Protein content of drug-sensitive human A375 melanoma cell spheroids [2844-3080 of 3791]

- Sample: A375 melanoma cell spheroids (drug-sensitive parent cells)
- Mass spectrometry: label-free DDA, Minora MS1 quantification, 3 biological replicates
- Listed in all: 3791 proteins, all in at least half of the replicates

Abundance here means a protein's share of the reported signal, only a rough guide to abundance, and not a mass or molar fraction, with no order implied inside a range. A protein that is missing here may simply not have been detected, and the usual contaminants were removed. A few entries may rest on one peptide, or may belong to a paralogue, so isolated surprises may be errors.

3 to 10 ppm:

- AACS
- ABCB10
- ABCF2
- ABI2
- ACBD6
- ACOT13
- AFAP1
- AKAP8
- ALG12
- ALG5
- ANAPC7
- ANK3
- ANKS1B
- APIP
- ARFGAP2
- ARHGAP17
- ARHGEF26
- ARMC1
- ARMT1
- ASH2L
- ATG7
- ATP5F1D
- ATXN2
- AUH
- AUP1
- BANF1
- BCAP29
- BRCC3
- BUD23
- C21orf59-TCP10L
- CAMK2G
- CAP2
- CASP8
- CCDC18
- CCNK
- CD2BP2
- CDH13
- CDK4
- CDK7
- CFAP20
- CHAMP1
- CHCHD6
- CLCC1
- CLN3
- CNOT3
- COL1A2
- COMMD8
- COPS7A
- COX5A
- CPD
- CPSF2
- CTAG1A
- CTPS2
- DBR1
- DCUN1D1
- DCXR
- DDX19B
- DDX24
- DDX50
- DEGS1
- DFFA
- DHX37
- DOCK11
- DOCK7
- DPF2
- DPP9
- DR1
- DTYMK
- ECI2
- ENDOD1
- ERI3
- EXOG
- EXOSC1
- FAM135A
- FAM92A
- FAM98A
- FASTKD5
- FBXO38
- FHL2
- FMC1
- FNTA
- FTO
- GMPPB
- GPATCH4
- GRIPAP1
- GSTM3
- GTF3C4
- HIP1R
- HMOX1
- IDI1
- INTS9
- IRF2BP2
- ISG20L2
- ISYNA1
- ITPR2
- IWS1
- KCND3
- KDELR1
- KDM3B
- KIAA1217
- KIF1A
- KIF2A
- LARP4B
- LIG3
- LIMCH1
- LRRC8A
- LYPLA2
- MARK2
- MBD3
- MCMBP
- ME1
- MED24
- MRPL14
- MRPL15
- MRPL19
- MRPL2
- MRPL28
- MRPL40
- MRPS30
- MTMR14
- MUL1
- MVK
- NAB2
- NCDN
- NEK7
- NELFCD
- NFXL1
- NRBP1
- NUB1
- NUP43
- OSBPL8
- OTUD6B
- PAFAH1B3
- PALS2
- PCID2
- PCM1
- PDE1C
- PEF1
- PGK2
- PHF23
- PHKB
- PLCB3
- PLCXD2
- PLPBP
- PLXNB2
- POLR1G
- POLR3C
- POSTN
- PPIG
- PPM1A
- PPP1R35
- PPP2R5E
- PREX2
- PRMT3
- PRPS2
- PSPH
- PYCR1
- PYCR3
- QKI
- QPCTL
- RAB3GAP1
- RAB3GAP2
- RBFOX2
- RDH13
- RDH14
- RFT1
- RHBDD2
- RMDN2
- RNF212B
- ROCK2
- RPAIN
- RPIA
- RRM2
- RRP7A
- RSL24D1
- RTF2
- SCAMP4
- SCRIB
- SCRN2
- SDC4
- SDF2L1
- SDR39U1
- SEC62
- SEMA3B
- SENP3
- SESTD1
- SH3GLB1
- SLC1A6
- SLC25A15
- SLC38A7
- SLC43A3
- SLC52A2
- SNAP23
- SNX17
- SPG21
- SPTA1
- SREK1
- SRPK3
- SRPX
- SRSF5
- SSU72
- ST3GAL1
- STX6
- STX7
- SUN1
- SURF1
- TASOR
- TBX19
- THG1L
- TIA1
- TINAGL1
- TK2
- TLN2
- TMED5
- TMEM192
- TMEM97
- TMLHE
- TPM2
- TRMT6
- UBE2S
- UFSP2
- UTP4
- UXS1
- VGF
- VPS25
- WAC
- WDR74
- XIRP1
- XRCC4
- YIF1A
- YPEL5
- YY1
- ZC3H11A
- ZMYM4
- ZNF638
- ZNF706
- ZPR1